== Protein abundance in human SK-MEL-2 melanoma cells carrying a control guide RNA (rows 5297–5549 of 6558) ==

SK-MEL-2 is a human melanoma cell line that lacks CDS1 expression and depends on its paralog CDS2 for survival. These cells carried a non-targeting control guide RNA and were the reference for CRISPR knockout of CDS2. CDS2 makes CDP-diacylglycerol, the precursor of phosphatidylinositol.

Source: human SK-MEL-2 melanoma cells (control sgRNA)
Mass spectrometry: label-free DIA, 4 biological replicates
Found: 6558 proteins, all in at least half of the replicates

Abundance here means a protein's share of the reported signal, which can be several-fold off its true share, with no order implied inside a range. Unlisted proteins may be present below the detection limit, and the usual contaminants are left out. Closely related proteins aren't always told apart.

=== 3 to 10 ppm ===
ABCC4 – ATP-binding cassette sub-family C member 4
ACBD6 – Acyl-CoA-binding domain-containing protein 6
ACP6 – Lysophosphatidic acid phosphatase type 6
ACTMAP – Actin maturation protease
ADAT1 – tRNA-specific adenosine deaminase 1
AGGF1 – Angiogenic factor with G patch and FHA domains 1
ALG11 – GDP-Man:Man(3)GlcNAc(2)-PP-Dol alpha-1,2-mannosyltransferase
ALKBH5 – RNA demethylase ALKBH5
AMMECR1L – AMMECR1-like protein
ANGEL2 – Protein angel homolog 2
ANKRD40 – Ankyrin repeat domain-containing protein 40
ANKRD52 – Serine/threonine-protein phosphatase 6 regulatory ankyrin repeat subunit C
ANTKMT – Adenine nucleotide translocase lysine N-methyltransferase
AP4M1 – AP-4 complex subunit mu-1
AP5Z1 – AP-5 complex subunit zeta-1
APBB1IP – Amyloid beta A4 precursor protein-binding family B member 1-interacting protein
ARAP3 – Arf-GAP with Rho-GAP domain, ANK repeat and PH domain-containing protein 3
ARB2A – Cotranscriptional regulator ARB2A
ARSB – Arylsulfatase B
ASCC1 – Activating signal cointegrator 1 complex subunit 1
ATRN – Attractin
BACE2 – Beta-secretase 2
BACH1 – Transcription regulator protein BACH1
BCL2L12 – Bcl-2-like protein 12
BIRC2 – Baculoviral IAP repeat-containing protein 2
BLOC1S5 – Biogenesis of lysosome-related organelles complex 1 subunit 5
BOD1 – Biorientation of chromosomes in cell division protein 1
BORCS5 – BLOC-1-related complex subunit 5
BORCS6 – BLOC-1-related complex subunit 6
BSDC1 – BSD domain-containing protein 1
C12orf57 – Protein C10
C1GALT1C1 – C1GALT1-specific chaperone 1
C2CD5 – C2 domain-containing protein 5
CA14 – Carbonic anhydrase 14
CADM4 – Cell adhesion molecule 4
CAPN7 – Calpain-7
CCDC91 – Coiled-coil domain-containing protein 91
CCN3 – CCN family member 3
CCNYL1 – Cyclin-Y-like protein 1
CD276 – CD276 antigen
CDC25C – M-phase inducer phosphatase 3
CDC42EP3 – Cdc42 effector protein 3
CDCA2 – Cell division cycle-associated protein 2
CDK16 – Cyclin-dependent kinase 16
CDKN1C – Cyclin-dependent kinase inhibitor 1C
CEP55 – Centrosomal protein of 55 kDa
CFAP36 – Cilia- and flagella-associated protein 36
CHAC2 – Glutathione-specific gamma-glutamylcyclotransferase 2
CHCHD6 – MICOS complex subunit MIC25
CHEK2 – Serine/threonine-protein kinase Chk2
CHPF2 – Chondroitin sulfate glucuronyltransferase
CHSY1 – Chondroitin sulfate synthase 1
CHTF8 – Chromosome transmission fidelity protein 8 homolog
CIB1 – Calcium and integrin-binding protein 1
CLCN5 – H(+)/Cl(-) exchange transporter 5
COA1 – Cytochrome c oxidase assembly factor 1 homolog
COMMD5 – COMM domain-containing protein 5
COQ8A – Atypical kinase COQ8A, mitochondrial
CPM – Carboxypeptidase M
CRACD – Capping protein-inhibiting regulator of actin dynamics
CRADD – Death domain-containing protein CRADD
CTNNB1 – Catenin beta-1
DAG1 – Dystroglycan 1
DCAKD – Dephospho-CoA kinase domain-containing protein
DDX59 – Probable ATP-dependent RNA helicase DDX59
DHX34 – Probable ATP-dependent RNA helicase DHX34
DNAJC24 – DnaJ homolog subfamily C member 24
DONSON – Protein downstream neighbor of Son
DTWD2 – tRNA-uridine aminocarboxypropyltransferase 2
DTX2 – Probable E3 ubiquitin-protein ligase DTX2
E2F4 – Transcription factor E2F4
ECM1 – Extracellular matrix protein 1
ECT2L – Epithelial cell-transforming sequence 2 oncogene-like
EDRF1 – Erythroid differentiation-related factor 1
EHMT2 – Histone-lysine N-methyltransferase EHMT2
EIF2D – Eukaryotic translation initiation factor 2D
ELP4 – Elongator complex protein 4
ENKD1 – Enkurin domain-containing protein 1
EPHB4 – Ephrin type-B receptor 4
ETS1 – Protein C-ets-1
ETV3 – ETS translocation variant 3
F8A1 – 40-kDa huntingtin-associated protein
FAM210B – Protein FAM210B, mitochondrial
FBXW11 – F-box/WD repeat-containing protein 11
FHIP1B – FHF complex subunit HOOK-interacting protein 1B
FILIP1 – Filamin-A-interacting protein 1
FIRRM – FIGNL1-interacting regulator of recombination and mitosis
FKBP14 – Peptidyl-prolyl cis-trans isomerase FKBP14
FOSL1 – Fos-related antigen 1
FRMPD2B – Putative protein FRMPD2-like
FSD1 – Fibronectin type III and SPRY domain-containing protein 1
GAN – Gigaxonin
GBP1 – Guanylate-binding protein 1
GEN1 – Flap endonuclease GEN homolog 1
GLCE – D-glucuronyl C5-epimerase
GPR137B – Integral membrane protein GPR137B
GPRIN1 – G protein-regulated inducer of neurite outgrowth 1
GYG2 – Glycogenin-2
GYPC/CNTNAP2 – Glycophorin-C
HASPIN – Serine/threonine-protein kinase haspin
HDDC3 – Guanosine-3',5'-bis(diphosphate) 3'-pyrophosphohydrolase MESH1
HEATR5B – HEAT repeat-containing protein 5B
HELZ2 – 3'-5' exoribonuclease HELZ2
HPS4 – BLOC-3 complex member HPS4
IFIT2 – Interferon-induced protein with tetratricopeptide repeats 2
IFRD2 – Interferon-related developmental regulator 2
ILRUN – Protein ILRUN
INO80 – Chromatin-remodeling ATPase INO80
INTS2 – Integrator complex subunit 2
IRF2 – Interferon regulatory factor 2
ISCA1 – Iron-sulfur cluster assembly 1 homolog, mitochondrial
ITGA1 – Integrin alpha-1
ITGA2 – Integrin alpha-2
ITSN1 – Intersectin-1
KANSL3 – KAT8 regulatory NSL complex subunit 3
KIDINS220 – Kinase D-interacting substrate of 220 kDa
KIF14 – Kinesin-like protein KIF14
KIF5A – Kinesin heavy chain isoform 5A
KLHDC3 – Kelch domain-containing protein 3
KMT2A – Histone-lysine N-methyltransferase 2A
LIAS – Lipoyl synthase, mitochondrial
LPIN1 – Phosphatidate phosphatase LPIN1
LRP10 – Low-density lipoprotein receptor-related protein 10
MANBAL – Protein MANBAL
MAP2 – Microtubule-associated protein 2
MAP3K3/MAP3K2 – Mitogen-activated protein kinase kinase kinase 3
MAPK8IP3 – C-Jun-amino-terminal kinase-interacting protein 3
MB21D2 – Nucleotidyltransferase MB21D2
MED27 – Mediator of RNA polymerase II transcription subunit 27
MGAT4B – Alpha-1,3-mannosyl-glycoprotein 4-beta-N-acetylglucosaminyltransferase B
MGST3 – Glutathione S-transferase 3, mitochondrial
MID1IP1 – Mid1-interacting protein 1
MIER1 – Mesoderm induction early response protein 1
MRPL33 – Large ribosomal subunit protein bL33m
MTCL2 – Microtubule cross-linking factor 2
MTMR9 – Myotubularin-related protein 9
NDOR1 – NADPH-dependent diflavin oxidoreductase 1
NEDD1 – Protein NEDD1
NEURL4 – Neuralized-like protein 4
NFKBIE – NF-kappa-B inhibitor epsilon
NHERF2 – Na(+)/H(+) exchange regulatory cofactor NHE-RF2
NOCT – Nocturnin
NOMO3/NOMO1 – BOS complex subunit NOMO3
NR2C2AP – Nuclear receptor 2C2-associated protein
NRDE2 – Nuclear exosome regulator NRDE2
NSUN6 – tRNA (cytosine(72)-C(5))-methyltransferase NSUN6
NUDT6 – Nucleoside diphosphate-linked moiety X motif 6
OIP5 – Protein Mis18-beta
OSBPL5 – Oxysterol-binding protein-related protein 5
P2RX4 – P2X purinoceptor 4
PARP4 – Protein mono-ADP-ribosyltransferase PARP4
PEG10 – Retrotransposon-derived protein PEG10
PEX5 – Peroxisomal targeting signal 1 receptor
PHC3 – Polyhomeotic-like protein 3
PI4KA – Phosphatidylinositol 4-kinase alpha
PIGG – GPI ethanolamine phosphate transferase 2, catalytic subunit
PLA2G15 – Lysosomal phospholipase A and acyltransferase
PLEKHA7 – Pleckstrin homology domain-containing family A member 7
PLEKHG3 – Pleckstrin homology domain-containing family G member 3
PM20D2 – Xaa-Arg dipeptidase
PMS1 – PMS1 protein homolog 1
POLM – DNA-directed DNA/RNA polymerase mu
PPP1R21 – Protein phosphatase 1 regulatory subunit 21
PPP1R3D – Protein phosphatase 1 regulatory subunit 3D
PRKAA2 – 5'-AMP-activated protein kinase catalytic subunit alpha-2
PRKD3/PRKD1 – Serine/threonine-protein kinase D3
PSEN2 – Presenilin-2
PTCD2 – Pentatricopeptide repeat-containing protein 2, mitochondrial
PTPRG – Receptor-type tyrosine-protein phosphatase gamma
PUS7L – Pseudouridylate synthase PUS7L
RAB4B – Ras-related protein Rab-4B
RAD51C – DNA repair protein RAD51 homolog 3
RAI1 – Retinoic acid-induced protein 1
RASSF1 – Ras association domain-containing protein 1
RBM15B – Putative RNA-binding protein 15B
RBSN – Rabenosyn-5
RCCD1 – RCC1 domain-containing protein 1
RCOR3 – REST corepressor 3
RDH10 – Retinol dehydrogenase 10
RETREG2 – Reticulophagy regulator 2
RHOB – Rho-related GTP-binding protein RhoB
RICTOR – Rapamycin-insensitive companion of mTOR
RLF – Zinc finger protein Rlf
RLIM – E3 ubiquitin-protein ligase RLIM
RMND5A – E3 ubiquitin-protein transferase RMND5A
RNF149 – E3 ubiquitin-protein ligase RNF149
RNF169 – E3 ubiquitin-protein ligase RNF169
RP9 – Retinitis pigmentosa 9 protein
RRN3 – RNA polymerase I-specific transcription initiation factor RRN3
SBF1 – Myotubularin-related protein 5
SDHAF3 – Succinate dehydrogenase assembly factor 3, mitochondrial
SDR39U1 – Epimerase family protein SDR39U1
SETD2 – Histone-lysine N-methyltransferase SETD2
SHFL – Shiftless antiviral inhibitor of ribosomal frameshifting protein
SINHCAF – SIN3-HDAC complex-associated factor
SIPA1L3 – Signal-induced proliferation-associated 1-like protein 3
SIRT3 – NAD-dependent protein deacetylase sirtuin-3, mitochondrial
SLC19A1 – Reduced folate transporter
SLC19A2 – Thiamine transporter 1
SLC25A33 – Solute carrier family 25 member 33
SLC25A44 – Solute carrier family 25 member 44
SLC2A3 – Solute carrier family 2, facilitated glucose transporter member 3
SLC35A3 – UDP-N-acetylglucosamine transporter
SMG8 – Nonsense-mediated mRNA decay factor SMG8
SMYD2 – N-lysine methyltransferase SMYD2
SORBS1 – Sorbin and SH3 domain-containing protein 1
SOS1 – Son of sevenless homolog 1
SPPL2A – Signal peptide peptidase-like 2A
SREBF2 – Sterol regulatory element-binding protein 2
SRGAP1 – SLIT-ROBO Rho GTPase-activating protein 1
ST3GAL6 – Type 2 lactosamine alpha-2,3-sialyltransferase
STEEP1 – STING ER exit protein
SYNRG – Synergin gamma
TAF1C – TATA box-binding protein-associated factor RNA polymerase I subunit C
TAOK2 – Serine/threonine-protein kinase TAO2
TCF12 – Transcription factor 12
TDRD3 – Tudor domain-containing protein 3
TEX30 – Testis-expressed protein 30
TGIF2LX – Homeobox protein TGIF2LX
TIMM8A – Mitochondrial import inner membrane translocase subunit Tim8 A
TIMP2 – Metalloproteinase inhibitor 2
TMEM41A – Transmembrane protein 41A
TMEM50A – Transmembrane protein 50A
TMEM63B – Mechanosensitive cation channel TMEM63B
TOR3A – Torsin-3A
TREX1 – Three-prime repair exonuclease 1
TRIM38 – E3 ubiquitin-protein ligase TRIM38
TRIO – Triple functional domain protein
TRPT1 – tRNA 2'-phosphotransferase 1
TSPAN31 – Tetraspanin-31
TSPYL1 – Testis-specific Y-encoded-like protein 1
TTC38 – Tetratricopeptide repeat protein 38
TTF1 – Transcription termination factor 1
TXN2 – Thioredoxin, mitochondrial
UBE2E3 – Ubiquitin-conjugating enzyme E2 E3
UPRT – Uracil phosphoribosyltransferase homolog
USP12 – Ubiquitin carboxyl-terminal hydrolase 12
USP33 – Ubiquitin carboxyl-terminal hydrolase 33
USP54 – Ubiquitin carboxyl-terminal hydrolase 54
VAMP2 – Vesicle-associated membrane protein 2
VPS36 – Vacuolar protein-sorting-associated protein 36
WDR83 – WD repeat domain-containing protein 83
XPR1 – Solute carrier family 53 member 1
ZBED1 – E3 SUMO-protein ligase ZBED1
ZFYVE26 – Zinc finger FYVE domain-containing protein 26
ZFYVE27 – Protrudin
ZMAT2 – Zinc finger matrin-type protein 2
ZMYND11 – Zinc finger MYND domain-containing protein 11
ZNF280C – Zinc finger protein 280C
ZNF384 – Zinc finger protein 384
ZNF385A – Zinc finger protein 385A
ZNF609 – Zinc finger protein 609
ZSWIM8 – Zinc finger SWIM domain-containing protein 8